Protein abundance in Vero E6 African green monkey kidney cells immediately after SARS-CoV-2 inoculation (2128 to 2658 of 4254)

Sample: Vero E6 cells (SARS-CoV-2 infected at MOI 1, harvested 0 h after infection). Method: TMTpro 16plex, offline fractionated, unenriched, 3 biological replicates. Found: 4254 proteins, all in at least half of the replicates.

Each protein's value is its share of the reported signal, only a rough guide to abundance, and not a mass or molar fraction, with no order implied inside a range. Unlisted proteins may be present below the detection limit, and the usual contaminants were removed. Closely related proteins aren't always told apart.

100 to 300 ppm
A0A0D9QYG2, Metallothionein
A0A0D9R302, Protein kinase domain-containing protein
A0A0D9R6G9, Cystatin domain-containing protein
A0A0D9R8R4, L27 domain-containing protein
A0A0D9RBD5, COX assembly mitochondrial protein
A0A0D9RGJ9, PX domain-containing protein
A0A0D9RKR3, Large ribosomal subunit protein uL29m
A0A0D9RS20, Peptidylprolyl isomerase
A0A0D9RSE3, Ribosome biogenesis protein NSA2 homolog
A0A0D9RYP5, CCZ1/INTU/HSP4 first Longin domain-containing protein
A0A0D9S219, Microtubule associated protein 1 light chain 3 beta
A0A0D9SBL1, WD_REPEATS_REGION domain-containing protein
A0A0D9SD89, HMA domain-containing protein
A0A0D9SDK2, Nefa_Nip30_N domain-containing protein
A0A0D9SE02, Thymosin beta
A0A0D9SE18, Large ribosomal subunit protein uL3
AAMDC, Adipogenesis associated Mth938 domain containing
AATF, Apoptosis antagonizing transcription factor
ABCC1, ATP binding cassette subfamily C member 1
ABCF3, ATP binding cassette subfamily F member 3
ACAA1, Acetyl-CoA acyltransferase 1
ACAD9, Acyl-CoA dehydrogenase family member 9
ACP2, Acid phosphatase 2, lysosomal
ACSL1, Acyl-CoA synthetase long chain family member 1
ADGRG1, Adhesion G protein-coupled receptor G1
AKAP8, A-kinase anchoring protein 8
ALDH16A1, Aldehyde dehydrogenase family 16 member A1
ALPL, Alkaline phosphatase
ANXA3, Annexin
ARAF, A-Raf proto-oncogene, serine/threonine kinase
ARL3, ADP ribosylation factor like GTPase 3
ASAH1, N-acylsphingosine amidohydrolase 1
ATP13A1, Cation-transporting ATPase
ATP1B1, Sodium/potassium-transporting ATPase subunit beta
ATRIP, ATR interacting protein
BIN1, Bridging integrator 1
BLMH, Bleomycin hydrolase
BRPF1, Bromodomain and PHD finger containing 1
C1orf35, Chromosome 1 open reading frame 35
C8orf33, Chromosome 8 open reading frame 33
CAPN15, Calpain 15
CARKD, ATP-dependent (S)-NAD(P)H-hydrate dehydratase
CARMIL1, Capping protein regulator and myosin 1 linker 1
CARS2, Cysteinyl-tRNA synthetase 2, mitochondrial
CBX5, Chromobox 5
CC2D1B, Coiled-coil and C2 domain containing 1B
CCDC43, Coiled-coil domain containing 43
CDK12, Cyclin dependent kinase 12
CDK6, Cyclin dependent kinase 6
Chsa-A, MHC class IA antigen
CLU, Clusterin
CNN3, Calponin 3
CNOT3, CCR4-NOT transcription complex subunit 3
COG1, Component of oligomeric golgi complex 1
COMMD8, COMM domain containing 8
COMT, Catechol O-methyltransferase
COPG2, Coatomer subunit gamma
COX5B, Cytochrome c oxidase subunit 5B
CTR9, CTR9 homolog, Paf1/RNA polymerase II complex component
CTTNBP2NL, CTTNBP2 N-terminal like
CUEDC2, CUE domain containing 2
DDAH1, Dimethylarginine dimethylaminohydrolase 1
DEGS1, Delta 4-desaturase, sphingolipid 1
DHODH, Dihydroorotate dehydrogenase (quinone), mitochondrial
DHX29, ATP-dependent RNA helicase DHX29
DNAAF5, Dynein axonemal assembly factor 5
DNAJC1, DnaJ heat shock protein family (Hsp40) member C1
DPH1, 2-(3-amino-3-carboxypropyl)histidine synthase subunit 1
DVL3, Dishevelled segment polarity protein 3
ECPAS, Ecm29 proteasome adaptor and scaffold
EIF2B2, Eukaryotic translation initiation factor 2B subunit beta
ELAC2, ElaC ribonuclease Z 2
ELP2, Elongator acetyltransferase complex subunit 2
EMC1, ER membrane protein complex subunit 1
EMC7, ER membrane protein complex subunit 7
EML1, EMAP like 1
ERCC6, ERCC excision repair 6, chromatin remodeling factor
ERLEC1, Endoplasmic reticulum lectin 1
ESS2, Ess-2 splicing factor homolog
ETFA, Electron transfer flavoprotein subunit alpha
FAF1, Fas associated factor 1
FAM120C, Family with sequence similarity 120C
FAM89A, Family with sequence similarity 89 member A
FDXR, NADPH:adrenodoxin oxidoreductase, mitochondrial
FXN, Frataxin
G3BP2, G3BP stress granule assembly factor 2
GGA3, Golgi associated, gamma adaptin ear containing, ARF binding protein 3
GLRX3, Glutaredoxin 3
GOLIM4, Golgi integral membrane protein 4
GTF2H1, General transcription factor IIH subunit 1
H2AFY2, Core histone macro-H2A
HAUS5, HAUS augmin like complex subunit 5
HOMER1, Homer scaffold protein 1
ILKAP, ILK associated serine/threonine phosphatase
IMP4, IMP U3 small nucleolar ribonucleoprotein 4
INTS13, Integrator complex subunit 13
INTS9, Integrator complex subunit 9
JMY, Junction mediating and regulatory protein, p53 cofactor
JUNB, JunB proto-oncogene, AP-1 transcription factor subunit
KATNB1, Katanin p80 WD40 repeat-containing subunit B1
KIF20A, Kinesin-like protein
KIFC1, Kinesin-like protein
KLF16, Kruppel like factor 16
KPNA3, Importin subunit alpha
KPNA6, Importin subunit alpha
LMCD1, LIM and cysteine rich domains 1
LNPEP, Leucyl and cystinyl aminopeptidase
LPP, LIM domain containing preferred translocation partner in lipoma
LRRC47, Leucine rich repeat containing 47
LRRFIP1, LRR binding FLII interacting protein 1
LYAR, Ly1 antibody reactive
MALT1, MALT1 paracaspase
MAP4K5, Mitogen-activated protein kinase kinase kinase kinase 5
MARC2, Mitochondrial amidoxime reducing component 2
MAT2B, Methionine adenosyltransferase 2 subunit beta
MBD1, Methyl-CpG binding domain protein 1
MBNL1, Muscleblind like splicing regulator 1
MCU, Mitochondrial calcium uniporter
MED22, Mediator complex subunit 22
MED27, Mediator complex subunit 27
MET, MET proto-oncogene, receptor tyrosine kinase
METTL16, U6 small nuclear RNA (adenine-(43)-N(6))-methyltransferase
MNAT1, CDK-activating kinase assembly factor MAT1
MND1, Meiotic nuclear division protein 1 homolog
MRPL4, Mitochondrial ribosomal protein L4
MRPL40, Mitochondrial ribosomal protein L40
MRPS11, Mitochondrial ribosomal protein S11
MRPS18A, Mitochondrial ribosomal protein S18A
MRPS35, Mitochondrial ribosomal protein S35
MTERF3, Mitochondrial transcription termination factor 3
MTRES1, Mitochondrial transcription rescue factor 1
MYO5A, Myosin VA
NAT16, N-acetyltransferase 16 (putative)
NBEAL1, Neurobeachin like 1
NCLN, Nicalin
NDUFA10, NADH dehydrogenase [ubiquinone] 1 alpha subcomplex subunit 10, mitochondrial
NDUFA4, NDUFA4 mitochondrial complex associated
NDUFAF4, NADH:ubiquinone oxidoreductase complex assembly factor 4
NDUFB7, NADH:ubiquinone oxidoreductase subunit B7
NDUFB9, NADH:ubiquinone oxidoreductase subunit B9
NDUFV3, NADH:ubiquinone oxidoreductase subunit V3
NELFB, Negative elongation factor complex member B
NFKB2, Nuclear factor kappa B subunit 2
NPTN, Neuroplastin
NUDCD1, NudC domain containing 1
NUDT5, Nudix hydrolase 5
OGDHL, Oxoglutarate dehydrogenase like
OPA3, Outer mitochondrial membrane lipid metabolism regulator OPA3
OTUD6B, OTU domain containing 6B
PARG, Poly(ADP-ribose) glycohydrolase
PAXX, PAXX non-homologous end joining factor
PBDC1, Polysaccharide biosynthesis domain containing 1
PCF11, PCF11 cleavage and polyadenylation factor subunit
PDHA2, Pyruvate dehydrogenase E1 component subunit alpha
PELO, Protein pelota homolog
PEPD, Peptidase D
PET100, PET100 cytochrome c oxidase chaperone
PHIP, Pleckstrin homology domain interacting protein
PITPNC1, Phosphatidylinositol transfer protein cytoplasmic 1
POLA1, DNA polymerase
POLR2J, RNA polymerase II subunit J
PPP6C, Serine/threonine-protein phosphatase
PRORP, Mitochondrial ribonuclease P catalytic subunit
PRPS1, Ribose-phosphate pyrophosphokinase 1
PRRC1, Proline rich coiled-coil 1
PSAT1, Phosphoserine aminotransferase
PSMG2, Proteasome assembly chaperone 2
PTTG1IP, PTTG1 interacting protein
QSOX2, Sulfhydryl oxidase
RAB29, RAB29, member RAS oncogene family
RAB3D, RAB3D, member RAS oncogene family
RBM3, RNA binding motif protein 3
RPLP2, Ribosomal protein lateral stalk subunit P2
RTL8C, Retrotransposon Gag like 8C
RUNX2, Runt-related transcription factor
RXRB, Retinoid X receptor beta
S100A16, Protein S100
SAMD4B, Sterile alpha motif domain containing 4B
SCAF8, SR-related CTD associated factor 8
SCRN1, Secernin 1
SEC14L2, SEC14 like lipid binding 2
SEH1L, SEH1 like nucleoporin
SFSWAP, Splicing factor SWAP
SMUG1, Single-strand-selective monofunctional uracil-DNA glycosylase 1
SNRNP40, Small nuclear ribonucleoprotein U5 subunit 40
SNTB2, Syntrophin beta 2
SNX15, Sorting nexin 15
SNX3, Sorting nexin 3
SNX4, Sorting nexin 4
SPECC1L, Sperm antigen with calponin homology and coiled-coil domains 1 like
SQOR, Pyr_redox_2 domain-containing protein
SQSTM1, Sequestosome 1
SRM, Spermidine synthase
STBD1, Starch binding domain 1
STK10, Serine/threonine kinase 10
STX4, Syntaxin 4
STXBP5, Syntaxin binding protein 5
TIAL1, TIA1 cytotoxic granule associated RNA binding protein like 1
TLN2, Talin 2
TM9SF4, Transmembrane 9 superfamily member
TMEM199, Transmembrane protein 199
TOMM34, Translocase of outer mitochondrial membrane 34
TPD52, Tumor protein D52
TRMT61B, tRNA methyltransferase 61B
UBA6, Ubiquitin like modifier activating enzyme 6
UBAP2, Ubiquitin associated protein 2
UBE2Z, Ubiquitin conjugating enzyme E2 Z
UCHL5, Ubiquitin carboxyl-terminal hydrolase
UNG, Uracil-DNA glycosylase
USF2, Upstream transcription factor 2, c-fos interacting
USP22, Ubiquitin carboxyl-terminal hydrolase
USP4, Ubiquitin carboxyl-terminal hydrolase
VAPB, VAMP associated protein B and C
VAV2, Vav guanine nucleotide exchange factor 2
VPS11, Vacuolar protein sorting-associated protein 11 homolog
VPS13A, Vacuolar protein sorting 13 homolog A
VPS13C, Vacuolar protein sorting 13 homolog C
VPS28, Vacuolar protein sorting-associated protein 28 homolog
VPS35, Vacuolar protein sorting-associated protein 35
WDFY3, WD repeat and FYVE domain containing 3
WDR18, WD repeat domain 18
WDR4, tRNA (guanine-N(7)-)-methyltransferase non-catalytic subunit WDR4
WDR91, WD repeat domain 91
XPNPEP1, X-prolyl aminopeptidase 1
YY1, YY1 transcription factor
ZCCHC8, Zinc finger CCHC-type containing 8
ZNF207, Zinc finger protein 207

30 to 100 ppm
A0A0D9QYI0, Metallothionein
A0A0D9R6J8, Uncharacterized protein
A0A0D9R8S9, Protein phosphatase 1 regulatory inhibitor subunit 2
A0A0D9RGD7, Ribosomal protein L7 like 1
A0A0D9S037, SERPIN domain-containing protein
A0A0D9S3J0, Tim44 domain-containing protein
A0A0D9SA02, Large ribosomal subunit protein bL32m
A0A0D9SBA0, Large ribosomal subunit protein bL33m
A0A0D9SBZ2, Mitochondrial import inner membrane translocase subunit TIM17
ACADS, Acyl-CoA dehydrogenase short chain
ACAP2, ArfGAP with coiled-coil, ankyrin repeat and PH domains 2
ACAT1, Acetyl-CoA acetyltransferase 1
ACOT8, Acyl-CoA thioesterase 8
ACSS2, Acyl-CoA synthetase short chain family member 2
ADAM10, ADAM metallopeptidase domain 10
AKT1, Non-specific serine/threonine protein kinase
AMFR, Autocrine motility factor receptor
ANKRD17, Ankyrin repeat domain 17
AP1M1, AP-1 complex subunit mu-1
AP3B2, AP-3 complex subunit beta
ARF4, ADP ribosylation factor 4
ARHGAP1, Rho GTPase activating protein 1
ARHGAP35, Rho GTPase activating protein 35
ARID4B, AT-rich interaction domain 4B
ARMC8, Armadillo repeat containing 8
ASH2L, ASH2 like, histone lysine methyltransferase complex subunit
ATG14, Autophagy related 14
ATPAF1, ATP synthase mitochondrial F1 complex assembly factor 1
B4GALT1, Beta-1,4-galactosyltransferase 1
BAZ2A, Bromodomain adjacent to zinc finger domain 2A
BCAM, Basal cell adhesion molecule (Lutheran blood group)
BCL7B, BAF chromatin remodeling complex subunit BCL7B
BICC1, BicC family RNA binding protein 1
BIRC6, Baculoviral IAP repeat containing 6
BMI1, RING-type domain-containing protein
BMPR2, Receptor protein serine/threonine kinase
BPHL, Biphenyl hydrolase like
BRAP, BRCA1 associated protein
BUB1B, BUB1 N-terminal domain-containing protein
C12orf45, Chromosome 12 open reading frame 45
C1D, C1D nuclear receptor corepressor
C7orf50, Chromosome 7 open reading frame 50
CAMK1, Calcium/calmodulin dependent protein kinase I
CASP2, Caspase 2
CCDC9, Coiled-coil domain containing 9
CDK2, Cyclin dependent kinase 2
CDK5RAP3, CDK5 regulatory subunit associated protein 3
CEP41, Centrosomal protein 41
CFL2, Cofilin 2
CGGBP1, CGG triplet repeat binding protein 1
CHMP3, Charged multivesicular body protein 3
CHMP5, Charged multivesicular body protein 5
CKAP2L, Cytoskeleton associated protein 2 like
CLP1, Polyribonucleotide 5-hydroxyl-kinase Clp1
CMPK1, UMP-CMP kinase
CMTM6, CKLF like MARVEL transmembrane domain containing 6
CNRIP1, Cannabinoid receptor interacting protein 1
COG8, Conserved oligomeric Golgi complex subunit 8
COPB2, Coatomer protein complex subunit beta 2
CPD, Carboxypeptidase D
CPSF6, Cleavage and polyadenylation specific factor 6
DCAF15, DDB1 and CUL4 associated factor 15
DCAF8, DDB1 and CUL4 associated factor 8
DCTN3, Dynactin subunit 3
DCUN1D5, DCN1-like protein
DDX28, DEAD-box helicase 28
DDX41, DEAD-box helicase 41
DHRS11, Dehydrogenase/reductase 11
DIMT1, rRNA adenine N(6)-methyltransferase
DNASE1L1, Deoxyribonuclease
DOCK9, Dedicator of cytokinesis 9
DPP9, Dipeptidyl peptidase 9
DPYD, Dihydropyrimidine dehydrogenase
DPYSL5, Dihydropyrimidinase like 5
DSN1, DSN1 component of MIS12 kinetochore complex
DYNC1LI1, Dynein light intermediate chain
DYNLL1, Dynein light chain
EIF1AD, Eukaryotic translation initiation factor 1A domain containing
EIF2A, Eukaryotic translation initiation factor 2A
EIF3M, Eukaryotic translation initiation factor 3 subunit M
ELP3, Elongator complex protein 3
EMC6, ER membrane protein complex subunit 6
EPHB2, EPH receptor B2
ERCC3, ERCC excision repair 3, TFIIH core complex helicase subunit
ETHE1, ETHE1 persulfide dioxygenase
EXOC1, Exocyst complex component 1
EXOC5, Exocyst complex component 5
EXOC8, Exocyst complex component 8
EXT2, Exostosin glycosyltransferase 2
EZH2, Enhancer of zeste 2 polycomb repressive complex 2 subunit
FAM169A, Family with sequence similarity 169 member A
FAR1, Fatty acyl-CoA reductase
FER, Tyrosine-protein kinase
FTO, FTO alpha-ketoglutarate dependent dioxygenase
GATAD2B, GATA zinc finger domain containing 2B
GCC2, GRIP and coiled-coil domain containing 2
GCH1, GTP cyclohydrolase 1
GGT7, Gamma-glutamyltransferase 7
GLO1, Lactoylglutathione lyase
GNAL, G protein subunit alpha L
GNPTAB, N-acetylglucosamine-1-phosphate transferase subunits alpha and beta
GNS, N-acetylglucosamine-6-sulfatase
GOLPH3, Golgi phosphoprotein 3
GOPC, PDZ domain-containing protein
GORAB, Golgin, RAB6 interacting
GORASP2, Golgi reassembly stacking protein 2
GPATCH11, G-patch domain containing 11
GPATCH8, G-patch domain containing 8
GPRIN1, G protein regulated inducer of neurite outgrowth 1
GSTM4, Glutathione S-transferase mu 4
GTF2H4, General transcription factor IIH subunit 4
GTPBP1, GTP binding protein 1
GUK1, Guanylate kinase 1
HABP4, Hyaluronan binding protein 4
HBS1L, HBS1 like translational GTPase
HDAC10, Histone deacetylase 10
HDGFL1, HDGF like 1
HIKESHI, Heat shock protein nuclear import factor hikeshi
HIST1H1A, Histone cluster 1 H1 family member a
HSD17B10, Hydroxysteroid 17-beta dehydrogenase 10
HSD17B4, Hydroxysteroid 17-beta dehydrogenase 4
IDH3A, Isocitrate dehydrogenase
IFT172, Intraflagellar transport 172
IGFBP3, Insulin like growth factor binding protein 3
IRAK4, Interleukin 1 receptor associated kinase 4
ISG20L2, Interferon stimulated exonuclease gene 20 like 2
ITGA6, Integrin subunit alpha 6
ITGB5, Integrin beta
ITPRID2, ITPR interacting domain containing 2
KARS, Lysine--tRNA ligase
KCTD9, Potassium channel tetramerization domain containing 9
KIAA1191, Putative monooxygenase p33MONOX
KIF15, Kinesin family member 15
L2HGDH, L-2-hydroxyglutarate dehydrogenase
LAD1, Ladinin-1
LAMA4, Laminin subunit alpha 4
LAMP2, Lysosomal associated membrane protein 2
LIMS1, LIM and senescent cell antigen-like-containing domain protein
LRRC42, Leucine rich repeat containing 42
MARK2, Non-specific serine/threonine protein kinase
MBOAT7, Membrane bound O-acyltransferase domain containing 7
MCL1, MCL1 apoptosis regulator, BCL2 family member
MCM5, DNA helicase
MCUR1, Mitochondrial calcium uniporter regulator 1
MED12, Mediator complex subunit 12
MEPCE, Methylphosphate capping enzyme
METTL1, tRNA (guanine-N(7)-)-methyltransferase
METTL15, 12S rRNA N(4)-cytidine methyltransferase METTL15
MFF, Mitochondrial fission factor
MITD1, Microtubule interacting and trafficking domain containing 1
MRPS12, Mitochondrial ribosomal protein S12
NAA38, N(alpha)-acetyltransferase 38, NatC auxiliary subunit
NAGA, Alpha-galactosidase
NANS, N-acetylneuraminate synthase
NAPRT, Nicotinate phosphoribosyltransferase
NDUFA9, NADH:ubiquinone oxidoreductase subunit A9
NELFA, Negative elongation factor complex member A
NET1, Neuroepithelial cell transforming 1
NF1, Neurofibromin 1
NFYB, Nuclear transcription factor Y subunit beta
NMT1, Glycylpeptide N-tetradecanoyltransferase
NTPCR, Nucleoside-triphosphatase, cancer-related
NUDCD3, NudC domain containing 3
NUDT16, Nudix hydrolase 16
NUDT9, Nudix hydrolase 9
NVL, Nuclear VCP like
OGFOD1, 2-oxoglutarate and iron dependent oxygenase domain containing 1
ORC3, Origin recognition complex subunit 3
OTUD5, OTU deubiquitinase 5
P3H1, Prolyl 3-hydroxylase 1
PAFAH1B2, Platelet activating factor acetylhydrolase 1b catalytic subunit 2
PALLD, Palladin, cytoskeletal associated protein
PBRM1, Polybromo 1
PCYOX1, Prenylcysteine oxidase 1
PEX11B, Peroxisomal biogenesis factor 11 beta
PEX14, Peroxisomal biogenesis factor 14
PEX3, Peroxisomal biogenesis factor 3
PFDN1, Prefoldin subunit 1
PHAX, Phosphorylated adaptor for RNA export
PHF3, PHD finger protein 3
PIGF, Phosphatidylinositol glycan anchor biosynthesis class F
PIK3C3, Phosphatidylinositol 3-kinase catalytic subunit type 3
PLCG1, Phosphoinositide phospholipase C
PLEKHO1, Pleckstrin homology domain containing O1
PMS1, PMS1 homolog 1, mismatch repair system component
PMVK, Phosphomevalonate kinase
PNP, Purine nucleoside phosphorylase
PODXL, Podocalyxin
PPA1, Pyrophosphatase (inorganic) 1
PPP3CA, Serine/threonine-protein phosphatase
PPP3CB, Serine/threonine-protein phosphatase
PPP4R3A, Protein phosphatase 4 regulatory subunit 3A
PRC1, Protein regulator of cytokinesis 1
PREB, Prolactin regulatory element binding
PSMA2, Proteasome subunit alpha type
PSMD14, Proteasome 26S subunit, non-ATPase 14
PTER, Phosphotriesterase related
PTGR2, Prostaglandin reductase 2
PTPA, Serine/threonine-protein phosphatase 2A activator
PTPN3, Tyrosine-protein phosphatase non-receptor type
PURB, Purine rich element binding protein B
QRICH1, Glutamine rich 1
RAB11B, RAB11B, member RAS oncogene family
RACGAP1, Rac GTPase activating protein 1
RARS2, Arginyl-tRNA synthetase 2, mitochondrial
RASSF3, Ras association domain family member 3
RBMX2, RNA binding motif protein X-linked 2
RCOR1, REST corepressor 1
RDH13, Retinol dehydrogenase 13
REEP4, Receptor expression-enhancing protein
RELN, Reelin
RHOA, Ras homolog family member A
RHOG, Ras homolog family member G
RICTOR, RPTOR independent companion of MTOR complex 2
RINT1, RAD50 interactor 1
RIPOR1, RHO family interacting cell polarization regulator 1
RMC1, Regulator of MON1-CCZ1
RNF216, Ring finger protein 216
RNF34, Ring finger protein 34
RO60, Ro60, Y RNA binding protein
RPTOR, Regulatory associated protein of MTOR complex 1
RPUSD3, RNA pseudouridine synthase D3
RRP1, Ribosomal RNA processing 1
RTL1, Retrotransposon Gag like 1
SAMD4A, Sterile alpha motif domain containing 4A
SARS2, AA_TRNA_LIGASE_II domain-containing protein
SDF4, Stromal cell derived factor 4
SEC11C, Signal peptidase complex catalytic subunit SEC11
SEC61G, SEC61 translocon gamma subunit
SEMA3C, Semaphorin 3C
SERAC1, Serine active site containing 1
SESTD1, SEC14 and spectrin domain containing 1
SF3B4, Splicing factor 3b subunit 4
SGPP1, Sphingosine-1-phosphate phosphatase 1
SH3BP1, SH3 domain binding protein 1
SIK3, SIK family kinase 3
SKIV2L, Ski2 like RNA helicase
SLC25A10, Mitochondrial dicarboxylate carrier
SLC25A17, Solute carrier family 25 member 17
SLC44A2, Solute carrier family 44 member 2
SLC4A1AP, Solute carrier family 4 member 1 adaptor protein
SLC9A3R1, Na(+)/H(+) exchange regulatory cofactor NHE-RF
SLU7, SLU7 homolog, splicing factor
SMAD2, Mothers against decapentaplegic homolog
SMARCB1, SWI/SNF-related matrix-associated actin-dependent regulator of chromatin subfamily B member 1
SPTLC2, Serine palmitoyltransferase long chain base subunit 2
STAM, Signal transducing adaptor molecule
STAMBP, STAM binding protein
STK25, Serine/threonine kinase 25
STK38, Non-specific serine/threonine protein kinase
STX2, Syntaxin 2
STXBP1, Syntaxin binding protein 1
SYNRG, Synergin gamma
TARS2, Threonyl-tRNA synthetase 2, mitochondrial
TBC1D1, TBC1 domain family member 1
TBC1D9B, TBC1 domain family member 9B
TBP, TATA-box binding protein
TCF25, Transcription factor 25
TEAD1, TEA domain transcription factor 1
TFRC, Transferrin receptor
THEM6, Thioesterase superfamily member 6
TIMM22, Translocase of inner mitochondrial membrane 22
TIMM8A, Translocase of inner mitochondrial membrane 8A
TMEM126A, Transmembrane protein 126A
TMEM201, Transmembrane protein 201
TMEM43, Transmembrane protein 43
TMF1, TATA element modulatory factor 1
TMUB1, Transmembrane and ubiquitin like domain containing 1
TPBG, Trophoblast glycoprotein
TRAPPC8, Trafficking protein particle complex 8
TRIM21, Tripartite motif containing 21
TRIM5, Tripartite motif-containing protein 5
TRMT5, tRNA (guanine(37)-N1)-methyltransferase
TTC1, Tetratricopeptide repeat domain 1
TTC7B, Tetratricopeptide repeat domain 7B
TTF1, Transcription termination factor 1
TTK, TTK protein kinase
UBASH3B, Ubiquitin associated and SH3 domain containing B
UBE2K, Ubiquitin conjugating enzyme E2 K
UBE2R2, Ubiquitin conjugating enzyme E2 R2
UBE3A, Ubiquitin-protein ligase E3A
UBXN6, UBX domain protein 6
UBXN7, UBX domain protein 7
UPF2, UPF2 regulator of nonsense mediated mRNA decay
UQCC2, Ubiquinol-cytochrome c reductase complex assembly factor 2
USP25, Ubiquitin specific peptidase 25
USP34, Ubiquitin specific peptidase 34
USP36, Ubiquitin specific peptidase 36
UTP11, U3 small nucleolar RNA-associated protein 11
VARS2, Valyl-tRNA synthetase 2, mitochondrial
VDAC3, Voltage dependent anion channel 3
VPS26A, VPS26, retromer complex component A
VPS33A, Vacuolar protein sorting-associated protein 33A
VTI1B, Vesicle transport through interaction with t-SNAREs 1B
WASF2, WASP family member 2
WDR55, WD repeat-containing protein 55
WDR7, WD repeat domain 7
WIZ, WIZ zinc finger
WTAP, WT1 associated protein
YARS2, Tyrosine--tRNA ligase
ZC2HC1A, Zinc finger C2HC-type containing 1A
ZC3H13, Zinc finger CCCH-type containing 13
ZMYM3, Zinc finger MYM-type containing 3
ZNF143, Zinc finger protein 143